## Drosophila melanogaster Dmel\CG14120, DNA/RNA non-specific endonuclease domain-containing protein

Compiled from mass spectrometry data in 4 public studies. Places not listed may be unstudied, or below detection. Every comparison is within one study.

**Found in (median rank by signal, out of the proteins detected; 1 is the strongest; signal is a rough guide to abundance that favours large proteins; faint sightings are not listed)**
- midgut — no. 330 of 1400 (1 study)
- prepupa — no. 4800 of 6900 (1 study)

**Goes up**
- heterozygous tim14 mutation vs mtDNA mutator alone [whole third instar Drosophila melanogaster larvae]: 2.1x (n=4)
- Lsp2 knockdown vs control [Drosophila melanogaster prepupae]: 2.2x (n=6)

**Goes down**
- P. entomophila infection (6 h) vs uninfected [dissected guts of adult male Drosophila melanogaster]: 2x (n=5)
- P. entomophila infection (16 h) vs uninfected [dissected guts of adult male Drosophila melanogaster]: 3.1x (n=5)
- P. entomophila infection (16 h) vs uninfected [dissected guts of adult female Drosophila melanogaster]: 2.9x (n=5)